**EIF4A3 Eukaryotic initiation factor 4A-III, Felis catus [A0ABI7Z4L7]**

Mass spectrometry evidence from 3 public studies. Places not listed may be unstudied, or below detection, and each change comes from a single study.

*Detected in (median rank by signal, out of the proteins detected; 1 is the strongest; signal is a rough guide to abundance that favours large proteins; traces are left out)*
renal medulla; rank 900 of 2400 (1 study)
renal cortex; rank 1000 of 2600 (1 study)
blood serum; rank 860 of 1600 (1 study)
oocytes; rank 1300 of 3200 (1 study)